# PC 14:0_14:0

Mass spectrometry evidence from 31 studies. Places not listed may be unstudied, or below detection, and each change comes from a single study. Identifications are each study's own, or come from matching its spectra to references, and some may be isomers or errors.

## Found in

MIA PaCa-2 cells (Homo sapiens) | 3 studies
A549 cells (Homo sapiens) | 2 studies
PANC-1 cells (Homo sapiens) | 2 studies
ear skin (Mus musculus) | 2 studies
bone marrow-derived macrophages (Mus musculus) | 2 studies
basal ganglia (Mus musculus) | 2 studies
cerebellum (Mus musculus) | 2 studies
cerebral cortex (Mus musculus) | 2 studies
hippocampus (Mus musculus) | 2 studies
hypothalamus (Mus musculus) | 2 studies
medulla (Mus musculus) | 2 studies
midbrain (Mus musculus) | 2 studies
olfactory bulb (Mus musculus) | 2 studies
pons (Mus musculus) | 2 studies
thalamus (Mus musculus) | 2 studies
CD8+ T cells (Mus musculus) | 2 studies
right ventricle (Ovis aries) | 2 studies
1771 cells (Canis lupus familiaris) | 1 study
Abram cells (Canis lupus familiaris) | 1 study
Bliley cells (Canis lupus familiaris) | 1 study
CML10C2 cells (Canis lupus familiaris) | 1 study
CML6M cells (Canis lupus familiaris) | 1 study
CMT12 cells (Canis lupus familiaris) | 1 study
CMT27 cells (Canis lupus familiaris) | 1 study
D17 cells (Canis lupus familiaris) | 1 study
DH82 cells (Canis lupus familiaris) | 1 study
Gracie cells (Canis lupus familiaris) | 1 study
HMPOS cells (Canis lupus familiaris) | 1 study
Jones cells (Canis lupus familiaris) | 1 study
Nike cells (Canis lupus familiaris) | 1 study
OS24 cells (Canis lupus familiaris) | 1 study
OSA8 cells (Canis lupus familiaris) | 1 study
PARKS cells (Canis lupus familiaris) | 1 study
STSA-1 cells (Canis lupus familiaris) | 1 study
Tyler1 cells (Canis lupus familiaris) | 1 study
HEK293 cells (Homo sapiens) | 1 study
dried blood spots (Homo sapiens) | 1 study
blood serum (Homo sapiens) | 1 study
blood plasma (Homo sapiens) | 1 study
subcutaneous adipose tissue (Homo sapiens) | 1 study
visceral adipose tissue (Homo sapiens) | 1 study
A375 cells (Homo sapiens) | 1 study
A549 cells (Homo sapiens with Rickettsia parkeri) | 1 study
HCT116 spheroids (Homo sapiens) | 1 study
HT-29 spheroids (Homo sapiens) | 1 study
U2OS cells (Homo sapiens) | 1 study
MCF-7 cells (Homo sapiens) | 1 study
T-47D cells (Homo sapiens) | 1 study
Hep3B cells (Homo sapiens) | 1 study
RCC4 cells (Homo sapiens) | 1 study
dorsolateral prefrontal cortex (Homo sapiens) | 1 study
C2C12 cells (Mus musculus) | 1 study
brown adipose tissue (Mus musculus) | 1 study
eye (Mus musculus) | 1 study
skeletal muscle (Mus musculus) | 1 study
liver (Mus musculus) | 1 study
mPDAC1 cells (Mus musculus) | 1 study
pancreatic cancer cells (Mus musculus) | 1 study
spleen (Myotis lucifugus) | 1 study
spleen (Myotis lucifugus with Pseudogymnoascus destructans) | 1 study
white adipose tissue (Myotis lucifugus) | 1 study

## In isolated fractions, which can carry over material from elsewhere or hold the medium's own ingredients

skeletal muscle, mitochondria (Mus musculus) | 1 study

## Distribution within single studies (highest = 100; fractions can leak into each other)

Mus musculus: medulla 100, pons 78, cerebellum 70, olfactory bulb 70, down to cerebral cortex 26

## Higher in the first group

TLR2 ligand (48 h) vs untreated — bone marrow-derived macrophages from male C57BL/6J mice — 6.5-fold (n=4)
TLR3 ligand (48 h) vs untreated — bone marrow-derived macrophages from male C57BL/6J mice — 2.1-fold (n=4)
TLR4 ligand (48 h) vs untreated — bone marrow-derived macrophages from male C57BL/6J mice — 3.3-fold (n=4)
TLR7 ligand (48 h) vs untreated — bone marrow-derived macrophages from male C57BL/6J mice — 10-fold (n=4); this study has 4 more such comparisons
TLR2 ligand (24 h) vs untreated — bone marrow-derived macrophages differentiated in culture from C57BL/6J mice — 1.7-fold (n=4)
TLR7 ligand (24 h) vs untreated — bone marrow-derived macrophages differentiated in culture from C57BL/6J mice — 2.1-fold (n=4)
TLR9 ligand (24 h) vs untreated — bone marrow-derived macrophages differentiated in culture from C57BL/6J mice — 1.9-fold (n=4)
TLR2 ligand (48 h) vs untreated — bone marrow-derived macrophages differentiated in culture from C57BL/6J mice — 5.6-fold (n=4); this study has 3 more such comparisons
TLR2 ligand (48 h) vs untreated, wild type — bone marrow-derived macrophages from C57BL/6J mice — 4.7-fold (n=4)
TLR4 ligand (48 h) vs untreated, wild type — bone marrow-derived macrophages from C57BL/6J mice — 4.6-fold (n=4)
TLR2 ligand (48 h) vs untreated, TRIF knockout — bone marrow-derived macrophages from C57BL/6J mice — 3.8-fold (n=4)
TLR3 ligand (48 h) vs untreated, TRIF knockout — bone marrow-derived macrophages from C57BL/6J mice — 2.7-fold (n=4)
TLR4 ligand (48 h) vs untreated, TRIF knockout — bone marrow-derived macrophages from C57BL/6J mice — 3.4-fold (n=3)
TLR2 ligand (48 h) vs untreated — bone marrow-derived macrophages from C57BL/6J mice — 5.1-fold (n=4)
TLR3 ligand (48 h) vs untreated — bone marrow-derived macrophages from C57BL/6J mice — 1.7-fold (n=4)
TLR4 ligand (48 h) vs untreated — bone marrow-derived macrophages from C57BL/6J mice — 5.7-fold (n=4)
TLR7 ligand (48 h) vs untreated — bone marrow-derived macrophages from C57BL/6J mice — 6.7-fold (n=4); this study has 2 more such comparisons
TLR3 ligand vs untreated — bone marrow-derived macrophages from C57BL/6J mice, wild-type — 1.6-fold (n=4)
TLR4 ligand vs untreated — bone marrow-derived macrophages from C57BL/6J mice, wild-type — 4.7-fold (n=4)
TLR4 ligand plus interferon-gamma vs untreated — bone marrow-derived macrophages from C57BL/6J mice, wild-type — 4.2-fold (n=4)
interferon-gamma vs untreated, in IFNAR knockout cells — bone marrow-derived macrophages from C57BL/6J mice, IFNAR knockout — 2.3-fold (n=4); this study has 2 more such comparisons
LPS plus IFNγ vs untreated — bone marrow-derived macrophages from mice — 22-fold (n=4)
Spade vs wild type at 10 weeks — ear skin of mice at 10 weeks of age — 1.8-fold (n=3)
lipid-depleted vs lipid-replete serum, in RPMI — KrasG12D; Trp53-null mouse pancreatic ductal adenocarcinoma cells (mPDAC1) cultured in RPMI-1640 — 2.3-fold (n=3)
lipid-depleted vs lipid-replete serum, in TIFM — KrasG12D; Trp53-null mouse pancreatic ductal adenocarcinoma cells (mPDAC1) cultured in TIFM — 3.5-fold (n=3)
lipid-depleted vs lipid-replete serum, in TIFM + arginine — KrasG12D; Trp53-null mouse pancreatic ductal adenocarcinoma cells (mPDAC1) cultured in TIFM supplemented with 1.149 mM arginine — 2.9-fold (n=3)
newborn (day of birth) vs near-term fetus (gestational day 142) — right ventricle heart tissue of near-term fetal and newborn sheep — 9.6-fold (n=7)

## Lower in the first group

vemurafenib-resistant vs parental — human A375 melanoma cells — 3.4-fold (n=4)
hippuric acid pre-treatment vs none, both stimulated with LPS plus IFNγ — bone marrow-derived macrophages from mice — 1.8-fold (n=4)
G6pd knockout vs G6pd control — activated splenic naive CD8+ T cells from male C57BL/6J mice, cultured with anti-CD3, anti-CD28 and IL-2 for 24 h — 34-fold (n=3)
cerulenin (IC50, 48 h) vs control — human HCT 116 colorectal cancer spheroids — 1.6-fold (n=5)
giredestrant (7 days) vs DMSO — human MCF-7 breast cancer cells — 1.5-fold (n=4)
giredestrant plus palbociclib (7 days) vs DMSO — human MCF-7 breast cancer cells — 1.6-fold (n=4)
gemcitabine-resistant vs control — human MiaPaCa2 pancreatic cancer cells — 2.3-fold (n=3)
arginine supplementation (1.149 mM) vs none, in TIFM with lipid-replete serum — KrasG12D; Trp53-null mouse pancreatic ductal adenocarcinoma cells (mPDAC1) cultured in TIFM supplemented with 1.149 mM arginine vs KrasG12D; Trp53-null mouse pancreatic ductal adenocarcinoma cells (mPDAC1) cultured in TIFM — 1.7-fold (n=3)
giredestrant (1 nM, 7 days) vs DMSO — human T-47D breast cancer cells — 1.5-fold (n=4)
dimerizer (24 h) vs untreated — human U2OS osteosarcoma cells expressing Dmr-PERK — 1.5-fold (n=3)

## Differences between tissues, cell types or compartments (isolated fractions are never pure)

cerebellum vs cerebral cortex — brain regions of 92-week-old wild-type C57BL/6N mice — 2.1-fold higher (n=16)
olfactory bulb vs cerebral cortex — brain regions of 92-week-old wild-type C57BL/6N mice — 2.5-fold higher (n=15)